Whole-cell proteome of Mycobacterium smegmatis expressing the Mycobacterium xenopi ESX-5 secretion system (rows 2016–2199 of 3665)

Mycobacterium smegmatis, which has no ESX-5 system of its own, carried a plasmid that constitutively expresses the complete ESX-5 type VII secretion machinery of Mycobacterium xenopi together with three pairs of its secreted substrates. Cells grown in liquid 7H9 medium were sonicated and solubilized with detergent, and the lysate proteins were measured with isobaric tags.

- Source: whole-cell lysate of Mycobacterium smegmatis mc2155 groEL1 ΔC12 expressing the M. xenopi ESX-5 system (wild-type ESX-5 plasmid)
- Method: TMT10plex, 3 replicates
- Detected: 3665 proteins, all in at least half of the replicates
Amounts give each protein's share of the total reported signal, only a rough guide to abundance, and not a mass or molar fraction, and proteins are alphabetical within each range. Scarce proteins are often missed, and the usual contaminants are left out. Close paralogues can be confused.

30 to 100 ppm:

| Gene name | Protein |
| --- | --- |
| argJ | Arginine biosynthesis bifunctional protein ArgJ |
| bfr | Bacterioferritin |
| cdsA | Phosphatidate cytidylyltransferase |
| ctaB | Protoheme IX farnesyltransferase |
| fbiD | Phosphoenolpyruvate guanylyltransferase |
| gap | Peptidoglycolipid exporter Gap |
| grpE | Protein GrpE |
| hslR | Heat shock protein 15 |
| hybA | Hydrogenase-2, small subunit |
| impA | Inositol-1-monophosphatase ImpA |
| ipdE1 | Acyl-CoA dehydrogenase IpdE1 |
| mca | Mycothiol S-conjugate amidase |
| MSMEG_0014 | Formyl transferase |
| MSMEG_0076 | Antigen MTB48 |
| MSMEG_0079 | Transmembrane protein |
| MSMEG_0090 | Integral membrane bound transporter domain-containing protein |
| MSMEG_0091 | Putative transcriptional regulator |
| MSMEG_0107 | Cell envelope-related function transcriptional attenuator common domain |
| MSMEG_0172 | Probable conserved transmembrane protein, putative |
| MSMEG_0202 | IS1096, tnpA protein |
| MSMEG_0215 | YhhW family protein |
| MSMEG_0217 | Alcohol dehydrogenase B |
| MSMEG_0221 | Secreted protein |
| MSMEG_0223 | TIGR04338 family metallohydrolase |
| MSMEG_0318 | AMP-dependent synthetase and ligase |
| MSMEG_0320 | Putative phosphotriesterase |
| MSMEG_0327 | Aldehyde dehydrogenase |
| MSMEG_0333 | Carboxyl transferase domain protein |
| MSMEG_0337 | Exopolyphosphatase |
| MSMEG_0415 | NADH-fmn oxidoreductase |
| MSMEG_0422 | Transferase |
| MSMEG_0548 | Chromosome replication initiation inhibitor protein |
| MSMEG_0580 | Acyl-CoA thioesterase |
| MSMEG_0613 | ER-bound oxygenase mpaB/mpaB'/Rubber oxygenase catalytic domain-containing protein |
| MSMEG_0713 | Transcriptional regulator, MerR family protein |
| MSMEG_0724 | IS1137, transposase orfA |
| MSMEG_0750 | Membrane protein |
| MSMEG_0794 | SGNH hydrolase-type esterase domain-containing protein |
| MSMEG_0796 | ABC transporter integral membrane subunit |
| MSMEG_0823 | Septum formation-related domain-containing protein |
| MSMEG_0844 | Multiple resistance and pH regulation protein F |
| MSMEG_0846 | NADH-ubiquinone oxidoreductase/multisubunit na+/h+ antiporter, d subunit |
| MSMEG_0885 | Mce-associated membrane protein |
| MSMEG_0900 | Eptc-inducible aldehyde dehydrogenase |
| MSMEG_0941 | AP endonuclease, family protein 2 |
| MSMEG_1139 | Transcription regulator |
| MSMEG_1158 | 5-oxovalerate dehydrogenase |
| MSMEG_1189 | DUF7937 domain-containing protein |
| MSMEG_1225 | DUF2786 domain-containing protein |
| MSMEG_1332 | Uncharacterized protein |
| MSMEG_1363 | Glucokinase |
| MSMEG_1393 | Threonine rich protein |
| MSMEG_1396 | LprB protein |
| MSMEG_1420 | Probable transcriptional regulatory protein |
| MSMEG_1513 | Luciferase-like domain-containing protein |
| MSMEG_1548 | Propanediol utilization: dehydratase, medium subunit |
| MSMEG_1567 | Alpha/beta hydrolase family protein |
| MSMEG_1598 | ATP-dependent transcriptional regulator |
| MSMEG_1611 | Transcriptional regulator, TetR family protein, putative |
| MSMEG_1629 | Uncharacterized protein |
| MSMEG_1655 | Hydrolase, alpha/beta fold family protein, putative |
| MSMEG_1658 | Ribonuclease, putative |
| MSMEG_1704 | ABC transporter |
| MSMEG_1722 | Uncharacterized protein |
| MSMEG_1749 | Putative monooxygenase |
| MSMEG_1764 | L-lysine-epsilon aminotransferase |
| MSMEG_1782 | Oxidoreductase, short chain dehydrogenase/reductase family protein |
| MSMEG_1991 | Isovaleryl-CoA dehydrogenase |
| MSMEG_2011 | Transcriptional regulator, LacI family protein |
| MSMEG_2019 | Short-chain dehydrogenase/reductase SDR |
| MSMEG_2105 | ATP dependent DNA ligase |
| MSMEG_2179 | Transcriptional regulatory protein |
| MSMEG_2344 | Dehydrogenase |
| MSMEG_2347 | Phytoene dehydrogenase |
| MSMEG_2357 | Cysteine desulfurase |
| MSMEG_2405 | MarR-family protein transcriptional regulator |
| MSMEG_2453 | Transcriptional regulator, GntR family protein |
| MSMEG_2456 | 5,10-methylenetetrahydromethanopterin reductase |
| MSMEG_2480 | Transcriptional regulator, GntR family protein, putative |
| MSMEG_2488 | [NADP+] succinate-semialdehyde dehydrogenase |
| MSMEG_2526 | Amine oxidase |
| MSMEG_2535 | Dehydrogenase/reductase SDR family protein member 10 |
| MSMEG_2595 | Gamma-glutamylisopropylamide synthetase |
| MSMEG_2637 | Oxidoreductase, Gfo/Idh/MocA family protein |
| MSMEG_2643 | DUF1802 family protein |
| MSMEG_2691 | Acetyltransferase, gnat family protein |
| MSMEG_2750 | Iron-dependent repressor IdeR |
| MSMEG_2804 | Two-component system sensor kinase |
| MSMEG_2868 | Transcriptional regulator, PadR family protein |
| MSMEG_2900 | 2-hydroxy-6-oxo-6-phenylhexa-2,4-dienoate hydrolase |
| MSMEG_3059 | Esterase |
| MSMEG_3074 | Low molecular weight protein antigen 6 PH domain-containing protein |
| MSMEG_3121 | DNA-binding protein |
| MSMEG_3239 | Two-component system sensor kinase |
| MSMEG_3290 | Regulatory protein |
| MSMEG_3411 | MOSC domain protein |
| MSMEG_3442 | Cyclohexadienyl dehydratase |
| MSMEG_3472 | Uracil phosphoribosyltransferase |
| MSMEG_3570 | Integral membrane bound transporter domain-containing protein |
| MSMEG_3581 | FabG protein |
| MSMEG_3606 | Transcriptional regulator |
| MSMEG_3759 | Putative 3-methyladenine DNA glycosylase |
| MSMEG_3765 | Transcriptional regulator |
| MSMEG_3846 | Phosphotransferase enzyme family protein |
| MSMEG_3908 | Thioesterase |
| MSMEG_3915 | NAD-dependent alcohol dehydrogenase |
| MSMEG_3977 | Luciferase-like domain-containing protein |
| MSMEG_4087 | Major facilitator superfamily protein |
| MSMEG_4113 | Acyl-CoA dehydrogenase |
| MSMEG_4193 | Phosphoglycerate mutase family protein |
| MSMEG_4214 | Glutamine amidotransferase |
| MSMEG_4256 | NLP/P60 family protein |
| MSMEG_4309 | Low molecular weight protein-tyrosine-phosphatase |
| MSMEG_4348 | Acetolactate synthase large subunit |
| MSMEG_4367 | Formamidase |
| MSMEG_4385 | ABC transporter oligopeptide binding protein |
| MSMEG_4394 | LysR family protein transcriptional regulatory protein |
| MSMEG_4641 | Salicylate hydroxylase |
| MSMEG_4647 | Carbohydrate kinase, PfkB, putative |
| MSMEG_4718 | Transcriptional regulator, TetR family protein |
| MSMEG_4735 | Glycosyltransferase family 2 protein |
| MSMEG_4737 | Polysaccharide pyruvyl transferase domain-containing protein |
| MSMEG_4745 | ErfK/YbiS/YcfS/YnhG family protein |
| MSMEG_4770 | Twin-arginine translocation pathway signal |
| MSMEG_4893 | Putative neutral zinc metallopeptidase |
| MSMEG_4900 | Pks14 protein |
| MSMEG_4906 | ThiS family protein |
| MSMEG_4953 | Putative transcriptional regulator |
| MSMEG_5043 | LprE protein |
| MSMEG_5059 | ABC transporter, permease protein SugB |
| MSMEG_5159 | DNA-binding response regulator, putative |
| MSMEG_5178 | Integral membrane protein |
| MSMEG_5257 | Channel protein, hemolysin III family protein |
| MSMEG_5413 | Exopolyphosphatase |
| MSMEG_5447 | Polyprenol-phosphate-mannose--protein mannosyltransferase |
| MSMEG_5485 | Molybdopterin biosynthesis protein |
| MSMEG_5491 | Putative acyl-CoA dehydrogenase |
| MSMEG_5502 | Uncharacterized protein |
| MSMEG_5514 | Lipoprotein LpqN |
| MSMEG_5536 | Intracellular chorismate mutase |
| MSMEG_5658 | Epoxide hydrolase |
| MSMEG_5682 | p-aminobenzoate N-oxygenase AurF |
| MSMEG_5712 | LysR-family protein transcriptional regulator |
| MSMEG_5732 | Monooxygenase |
| MSMEG_5846 | NikQ protein |
| MSMEG_5861 | Cytochrome P450 109 |
| MSMEG_5885 | Short chain dehydrogenase |
| MSMEG_5931 | Short chain dehydrogenase |
| MSMEG_5932 | DUF1214 domain-containing protein |
| MSMEG_6004 | Oxidoreductase, 2-nitropropane dioxygenase family protein |
| MSMEG_6005 | RNA polymerase subunit sigma-70 |
| MSMEG_6095 | D-amino acid deaminase |
| MSMEG_6184 | Hydrolase, alpha/beta fold family protein |
| MSMEG_6228 | Uncharacterized protein |
| MSMEG_6236 | Two-component system, regulatory protein |
| MSMEG_6277 | Cobyric acid synthase |
| MSMEG_6322 | Diacylglycerol O-acyltransferase |
| MSMEG_6339 | Metallo-beta-lactamase family protein |
| MSMEG_6421 | Transcriptional regulator |
| MSMEG_6574 | Peroxynitrite isomerase 1 |
| MSMEG_6591 | Aminotransferase, class V family protein |
| MSMEG_6592 | Short-chain dehydrogenase/reductase SDR |
| MSMEG_6630 | Uncharacterized protein MSMEG_6630 |
| MSMEG_6700 | Regulatory protein |
| MSMEG_6734 | Dibenzothiophene desulfurization enzyme A |
| MSMEG_6807 | Transcriptional regulator, TetR family protein |
| MSMEG_6859 | Oxidoreductase |
| MSMEG_6871 | Isomerase |
| MSMEG_6877 | Branched-chain amino acid transport system ATP-binding protein |
| MSMEG_6881 | Transcriptional regulator, GntR family protein |
| MSMEG_6901 | DUF5318 domain-containing protein |
| nadD | Probable nicotinate-nucleotide adenylyltransferase |
| nnrD | Multifunctional fusion protein |
| P1595_EcsxM |  |
| pgsA | CDP-diacylglycerol--glycerol-3-phosphate 3-phosphatidyltransferase |
| phoH2 | Protein PhoH2 |
| putP | Sodium/proline symporter |
| ribD | Riboflavin biosynthesis protein RibD |
| rnhB | Ribonuclease HII |
| tatC | Sec-independent protein translocase protein TatC |
| thiD | Phosphomethylpyrimidine kinase |
| truA | tRNA pseudouridine synthase A |
| tsaD | tRNA N6-adenosine threonylcarbamoyltransferase |
| xylA | Xylose isomerase |